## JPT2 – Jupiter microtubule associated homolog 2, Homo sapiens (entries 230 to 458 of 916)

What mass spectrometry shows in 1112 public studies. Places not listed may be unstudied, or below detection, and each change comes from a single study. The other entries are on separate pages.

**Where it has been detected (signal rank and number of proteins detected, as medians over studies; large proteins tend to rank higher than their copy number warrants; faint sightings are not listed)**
- H460 cells: rank 1200 of 4800 (2 studies, 880 to 1400)
- brainstem organoids: rank 920 of 3000 (1 study)
- melanoma: rank 1400 of 7300 (3 studies, 1400 to 3100)
- CaOV3 cells: rank 1200 of 5000 (1 study)
- SK-N-SH cells (Homo sapiens with Severe acute respiratory syndrome coronavirus 2): rank 1200 of 4600 (1 study)
- KGN cells: rank 1100 of 4100 (3 studies, 840 to 1500)
- ovarian tumor: rank 1500 of 7300 (3 studies, 1200 to 1600)
- EGI-1 cells: rank 1300 of 5800 (1 study)
- DLD-1 cells: rank 1100 of 3800 (9 studies, middle half 740 to 1100)
- RERF-LC-KJ cells: rank 980 of 3300 (1 study)
- LS180 cells: rank 1800 of 11000 (1 study)
- MCF10A cells: rank 1000 of 3400 (11 studies, middle half 720 to 1100)
- Capan-2 cells: rank 850 of 2400 (3 studies, 690 to 1300)
- giant cell tumor of bone cells: rank 1400 of 7000 (1 study)
- 1BR3-hTERT cells: rank 1500 of 7400 (1 study)
- iPSC-derived astrocytes (Homo sapiens with JC polyomavirus): rank 1500 of 7600 (1 study)
- Huh1 cells: rank 1300 of 5900 (2 studies, 410 to 2300)
- A375 cells: rank 1300 of 5900 (14 studies, middle half 900 to 2000)
- spleen: rank 990 of 3200 (1 study)
- H441 cells: rank 1500 of 7600 (3 studies, 600 to 2000)
- KG-1a cells: rank 1400 of 6000 (1 study)
- SW1990 cells: rank 1500 of 7000 (1 study)
- 293T cells: rank 1300 of 5400 (2 studies, 1200 to 1400)
- epidermis: rank 840 of 2200 (2 studies, 480 to 1200)
- A549-ACE2 cells (Homo sapiens with Severe acute respiratory syndrome coronavirus 2): rank 1300 of 5700 (3 studies, 550 to 2100)
- gastric cancer cell lines: rank 1600 of 7500 (1 study)
- 143B cells: rank 1200 of 4500 (1 study)
- cultured breast cell line: rank 1500 of 6900 (1 study)
- PSN1 cells: rank 1700 of 8900 (1 study)
- fibroblasts (Homo sapiens with Murine respirovirus): rank 1600 of 7300 (1 study)
- trophectoderm stem cells: rank 1000 of 3000 (1 study)
- ALL-SIL cells: rank 1000 of 3300 (1 study)
- epidermal keratinocytes: rank 920 of 2600 (2 studies, 700 to 1100)
- Caco-2 cells: rank 1200 of 4500 (7 studies, 710 to 1900)
- A549-ACE2 cells: rank 1400 of 5700 (3 studies, 560 to 2600)
- CCRF-CEM cells: rank 1100 of 3600 (1 study)
- PC-3 cells: rank 1500 of 6600 (8 studies, middle half 1200 to 1600)
- SUIT-2 cells: rank 880 of 2300 (2 studies, 760 to 1000)
- NCI-H660 cells: rank 1800 of 9500 (1 study)
- breast: rank 1400 of 5900 (1 study)
- reticulocytes: rank 630 of 1200 (1 study)
- Ewing sarcoma cells: rank 1600 of 7300 (1 study)
- RS4;11 cells: rank 1400 of 5800 (1 study)
- glioblastoma cells: rank 1600 of 7200 (3 studies, 670 to 2200)
- C-28/I2 cells: rank 1100 of 3800 (1 study)
- DAOY cells: rank 1400 of 5900 (2 studies, 860 to 2000)
- SW620 cells: rank 1500 of 6500 (5 studies, 760 to 1800)
- pericytes (Homo sapiens with Human immunodeficiency virus 1 with Severe acute respiratory syndrome coronavirus 2): rank 1500 of 6500 (1 study)
- Huh7 cells (Homo sapiens with Severe acute respiratory syndrome coronavirus 2): rank 1400 of 5900 (2 studies, 1000 to 1800)
- LM3 cells: rank 1400 of 5300 (1 study)
- naive pluripotent stem cells: rank 1200 of 4300 (1 study)
- OCI-Ly1 cells: rank 1700 of 7900 (1 study)
- MAST109 cells: rank 1800 of 8700 (1 study)
- SW48 cells: rank 1100 of 3400 (1 study)
- RPMI-8226 cells: rank 1500 of 6200 (2 studies, 1300 to 1700)
- U1 cells (Homo sapiens with Human immunodeficiency virus 1): rank 1500 of 6400 (1 study)
- OKF6/TERT1 cells: rank 1200 of 4100 (1 study)
- imBMEP-A cells: rank 1100 of 3500 (1 study)
- colon goblet cells: rank 1600 of 6800 (1 study)
- esophagus: rank 1300 of 4600 (4 studies, 660 to 2000)
- urothelial tumor cells: rank 1200 of 3700 (1 study)
- Mast97 cells: rank 1800 of 8700 (1 study)
- OE33 cells: rank 1300 of 4600 (2 studies, 1000 to 1500)
- lung airway cells: rank 740 of 1500 (1 study)
- RPE1 cells: rank 1200 of 3800 (4 studies, 960 to 3400)
- MOLT-4 cells: rank 1400 of 5600 (2 studies, 850 to 2000)
- Huh7 cells (Homo sapiens with Dengue virus): rank 820 of 1800 (1 study)
- coronary artery endothelial cells: rank 1300 of 4700 (3 studies, 520 to 1900)
- fibroblasts: rank 1600 of 6800 (5 studies, 850 to 2900)
- placenta: rank 770 of 1600 (1 study)
- pancreatic neuroendocrine neoplasm: rank 1600 of 7000 (1 study)
- Jurkat cells: rank 1300 of 4400 (17 studies, middle half 840 to 1600)
- MM6 cells: rank 1500 of 5900 (1 study)
- GSC456 glioblastoma stem cells: rank 1600 of 7000 (1 study)
- jejunal enteroids: rank 1600 of 6700 (1 study)
- H1688 cells: rank 900 of 2200 (1 study)
- LS174T cells: rank 1300 of 4700 (2 studies, 950 to 1700)
- fibroblasts (Homo sapiens with human cytomegalovirus): rank 1600 of 6600 (1 study)
- KARPAS-45 cells: rank 1100 of 3400 (1 study)
- iPSC-derived neural stem cells (Homo sapiens with Dengue virus): rank 760 of 1500 (1 study)
- HCT116 cells: rank 1400 of 5100 (30 studies, middle half 1000 to 1900)
- Huh-7 Lunet cells: rank 1000 of 2700 (1 study)
- NCI-H1568 cells: rank 1700 of 7200 (1 study)
- aortic endothelial cells: rank 1500 of 6100 (2 studies, 1400 to 1700)
- pericytes (Homo sapiens with Severe acute respiratory syndrome coronavirus 2): rank 1600 of 6500 (1 study)
- Hs68 cells: rank 670 of 1200 (1 study)
- HPNE cells: rank 1400 of 4900 (1 study)
- P12-ICHIKAWA cells: rank 1100 of 3300 (1 study)
- dermal lymphatic endothelial cells: rank 1300 of 4600 (1 study)
- HMy2.C1R cells: rank 1700 of 7700 (1 study)
- exocrine pancreas: rank 1500 of 5800 (2 studies, 1200 to 1800)
- SUP-T1 cells: rank 1000 of 2700 (2 studies, 720 to 1300)
- menstrual blood-derived mesenchymal stem cells: rank 710 of 1300 (1 study)
- esophageal epithelium: rank 1000 of 2500 (1 study)
- Panc 10.05 cells: rank 1500 of 5500 (1 study)
- SUM159PT cells: rank 1500 of 5600 (5 studies, 440 to 2700)
- U937 cells: rank 1500 of 5400 (6 studies, 1100 to 1800)
- Calu-3 cells: rank 1700 of 7400 (2 studies, 820 to 2600)
- AMO-1 cells: rank 1300 of 3900 (2 studies, 990 to 1500)
- iPSC-derived neural cells: rank 1800 of 8300 (1 study)
- PL-21 cells: rank 1500 of 5700 (1 study)
- A431 cells: rank 1600 of 6200 (4 studies, 770 to 2900)
- BLM cells: rank 1800 of 7700 (1 study)
- THP-1 cells: rank 1500 of 5500 (12 studies, middle half 1100 to 1800)
- HSB-2 cells: rank 1200 of 3300 (1 study)
- CFPAC-1 cells: rank 950 of 2200 (2 studies, 900 to 990)
- dental pulp stem cells: rank 1300 of 4400 (1 study)
- medulloblastoma: rank 1800 of 7700 (2 studies, 1200 to 2300)
- Hs 766T cells: rank 1000 of 2400 (2 studies, 980 to 1000)
- HLE-B3 cells: rank 1400 of 4600 (1 study)
- KG-1 cells: rank 1600 of 6000 (1 study)
- TEX cells: rank 1700 of 6800 (1 study)
- ovarian carcinoma: rank 1400 of 4400 (1 study)
- cancer cell lines: rank 1700 of 6900 (2 studies, 920 to 2500)
- MIA PaCa-2 cells: rank 1500 of 5000 (10 studies, middle half 840 to 1700)
- pancreatic islets: rank 1500 of 5200 (2 studies, 970 to 2000)
- SET-2 cells: rank 1600 of 5900 (1 study)
- 22Rv1 cells: rank 1500 of 5100 (9 studies, middle half 1000 to 1800)
- PEER cells: rank 1200 of 3400 (1 study)
- blood serum: rank 760 of 1300 (1 study)
- Mono-Mac-6 cells: rank 1600 of 6000 (1 study)
- H1975 cells: rank 1200 of 3000 (1 study)
- IMR-32 cells: rank 1200 of 3200 (1 study)
- pancreatic tumor: rank 1600 of 5700 (2 studies)
- cerebral organoids: rank 1600 of 5700 (8 studies, middle half 1000 to 2300)
- T-ALL cells: rank 1800 of 7500 (1 study)
- skin fibroblasts: rank 1400 of 4400 (5 studies, 970 to 2000)
- iPSC-derived neural stem cells: rank 820 of 1500 (1 study)
- MM.1S cells: rank 1600 of 5600 (8 studies, middle half 980 to 2100)
- WM239A cells: rank 1800 of 7200 (1 study)
- HaCaT cells (Homo sapiens with Human alphaherpesvirus 1): rank 1600 of 5800 (1 study)
- kidney tubules: rank 1500 of 5000 (1 study)
- SK-N-BE(2) cells (Homo sapiens with Human alphaherpesvirus 3): rank 1600 of 5600 (1 study)
- MV4-11 cells: rank 1800 of 6700 (5 studies, 960 to 2700)
- MelJuSo cells: rank 1500 of 5000 (2 studies, 1100 to 1900)
- urothelial tumoroids: rank 1300 of 3800 (1 study)
- SUIT-2.028 cells: rank 900 of 1700 (1 study)
- mammary epithelial and breast cancer cell lines: rank 1400 of 4300 (1 study)
- Expi293F cells: rank 1300 of 3400 (1 study)
- differentiated SH-SY5Y cells: rank 800 of 1300 (1 study)
- A549-hACE2 cells: rank 1800 of 6700 (1 study)
- SK-MEL-147 cells: rank 2000 of 8000 (1 study)
- HFFF-TERT fibroblasts (Homo sapiens with Vaccinia virus): rank 1800 of 6900 (2 studies, 1700 to 1900)
- HPAF-II cells: rank 1100 of 2700 (3 studies, 840 to 2300)
- 2102Ep cells: rank 1200 of 3200 (1 study)
- Ramos cells: rank 1500 of 4500 (5 studies, 880 to 2200)
- oral squamous cell carcinoma: rank 1500 of 4600 (1 study)
- RD cells: rank 1900 of 7700 (2 studies, 630 to 3200)
- air-liquid interface bronchial epithelial cultures (Homo sapiens with Rhinovirus C): rank 970 of 1900 (1 study)
- A549-hACE2 cells (Homo sapiens with Severe acute respiratory syndrome coronavirus 2): rank 1800 of 6700 (1 study)
- Patu-T cells: rank 1200 of 2800 (1 study)
- GP2d cells: rank 1800 of 6200 (1 study)
- MOLT-16 cells: rank 1300 of 3400 (1 study)
- bladder cancer cell lines: rank 1600 of 4900 (1 study)
- pancreas: rank 1600 of 5400 (4 studies, 740 to 2400)
- H1792 cells: rank 1200 of 2900 (1 study)
- HL-60 cells: rank 1700 of 5500 (4 studies, 860 to 2300)
- HFFF2 cells: rank 1800 of 6700 (1 study)
- HPAC cells: rank 1100 of 2400 (3 studies, 800 to 2000)
- KMS-34 cells: rank 1500 of 4700 (1 study)
- SKM-1 cells: rank 1800 of 6000 (1 study)
- iPSC-derived neural stem cells (Homo sapiens with Zika virus): rank 880 of 1500 (1 study)
- LNCaP AI cells: rank 1900 of 6700 (1 study)
- iPSC-derived endothelial cells: rank 1900 of 6700 (1 study)
- HFE145 cells: rank 1100 of 2400 (1 study)
- HFFF-TERT fibroblasts: rank 1900 of 6900 (2 studies, 1800 to 2000)
- cartilage chondrocytes: rank 1300 of 3100 (1 study)
- MOLM-13 cells: rank 1800 of 5800 (3 studies, 1100 to 2500)
- pancreatic ductal adenocarcinoma cells: rank 880 of 1400 (1 study)
- iPSC-derived podocytes: rank 1400 of 3400 (1 study)
- prostate tumor orthograft (Homo sapiens with Mus musculus): rank 1300 of 3000 (1 study)
- alveolar type 2 epithelial cells: rank 1200 of 2600 (1 study)
- A549 cells (Homo sapiens with Human adenovirus C serotype 5): rank 1700 of 5600 (1 study)
- T2 cells: rank 1600 of 4700 (1 study)
- osteosarcoma cells: rank 2000 of 7100 (1 study)
- head and neck squamous cell carcinoma tumor: rank 2200 of 9200 (1 study)
- epithelium overlying fibroblastic foci: rank 1200 of 2500 (1 study)
- KM12 cells: rank 1900 of 6700 (1 study)
- iPSC-derived astrocytes: rank 2000 of 6900 (2 studies, 1200 to 2700)
- OCI-AML2 cells: rank 1700 of 5200 (2 studies, 1300 to 2100)
- kidney tubular epithelial cells: rank 2300 of 9200 (1 study)
- peripheral blood leukocytes: rank 1500 of 4100 (1 study)
- testis: rank 1800 of 5700 (1 study)
- tear fluid: rank 1300 of 3000 (3 studies, 1000 to 1300)
- HFFF-TERT fibroblasts (Homo sapiens with Human betaherpesvirus 5): rank 2000 of 7000 (2 studies, 1300 to 2600)
- iPS cells: rank 1500 of 3800 (4 studies, 610 to 1500)
- PLB-985 cells: rank 1800 of 5900 (1 study)
- UMRC-2 cells: rank 1200 of 2400 (1 study)
- bone marrow reticulocytes: rank 1000 of 1700 (1 study)
- BEAS-2B cells: rank 1200 of 2500 (1 study)
- dermal fibroblasts: rank 1800 of 5400 (8 studies, middle half 740 to 2700)
- KCNR cells: rank 2300 of 8700 (1 study)
- HEL92.1.7 cells: rank 1800 of 5800 (1 study)
- GAMG cells: rank 2000 of 7000 (2 studies, 1200 to 2800)
- colorectal cancer organoids: rank 1900 of 6200 (3 studies, 1200 to 2100)
- bone marrow mesenchymal stem cells: rank 1600 of 4400 (2 studies, 1100 to 2100)
- colorectal tumor: rank 1900 of 6100 (3 studies, 1200 to 2100)
- MRC-5 cells (Homo sapiens with Simian adenovirus Y25 with Severe acute respiratory syndrome coronavirus 2): rank 1900 of 5900 (1 study)
- transplanted colon organoids: rank 1700 of 4700 (1 study)
- ME-1 cells: rank 1900 of 5800 (1 study)
- kidney tubulointerstitium: rank 2000 of 6800 (1 study)
- HK-2 cells: rank 1700 of 4600 (2 studies, 1100 to 2200)
- OVSAHO cells: rank 1700 of 5000 (1 study)
- RKO cells: rank 1800 of 5200 (7 studies, 1000 to 3100)
- monocytes: rank 1400 of 3400 (2 studies, 1400 to 1500)
- lung: rank 1800 of 5300 (6 studies, 560 to 3900)
- MRC-5 cells: rank 1700 of 4700 (2 studies, 1500 to 1900)
- myoblasts: rank 1300 of 2700 (2 studies, 1000 to 1500)
- mesenchymal stem cells: rank 2000 of 6300 (3 studies, 1100 to 2200)
- NCI-H1975 cells: rank 2200 of 7900 (1 study)
- OMM2.5 cells: rank 1500 of 3400 (1 study)
- neuroblastoma cells: rank 1300 of 2700 (2 studies, 860 to 1800)
- RC-K8 cells: rank 2200 of 7800 (1 study)
- ML-2 cells: rank 1900 of 5800 (1 study)
- NALM-6 cells: rank 2300 of 8100 (1 study)
- BT40 cells: rank 1700 of 4600 (1 study)
- BT-549 cells: rank 2000 of 5900 (4 studies, 1100 to 2900)
- CD8+ CAR-T cells: rank 2100 of 6400 (1 study)
- myoblasts (Homo sapiens with Zika virus): rank 1500 of 3300 (1 study)
- pancreatic ductal adenocarcinoma xenograft (Homo sapiens with Mus musculus): rank 1400 of 2800 (1 study)
- chronic lymphocytic leukemia cells: rank 1600 of 4000 (2 studies, 1600 to 1700)
- LX-2 cells: rank 2200 of 7300 (2 studies, 980 to 3500)
- SIG-M5 cells: rank 2000 of 5800 (1 study)
- Burkitt lymphoma tumor: rank 1800 of 4900 (1 study)
- enteroids: rank 2100 of 6300 (1 study)
- olfactory neuroepithelial cells: rank 1400 of 2900 (1 study)
- medulloblastoma tumor: rank 2400 of 8300 (1 study)
- Huh7 cells (Homo sapiens with MERS coronavirus): rank 2200 of 6900 (1 study)
- iPSC-derived retinal pigment epithelium: rank 2300 of 7600 (1 study)